Sus scrofa 3-hydroxy-3-methylglutaryl coenzyme A reductase (HMGCR)

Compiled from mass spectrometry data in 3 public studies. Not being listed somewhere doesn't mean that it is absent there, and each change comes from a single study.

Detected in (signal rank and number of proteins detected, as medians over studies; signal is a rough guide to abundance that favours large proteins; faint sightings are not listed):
cecum  #1700 of 3500 (1 study)
stomach fundus  #1600 of 2400 (1 study)
anterior pituitary cells  #4400 of 6400 (1 study)
pancreatic ductal organoids  #5700 of 8300 (1 study)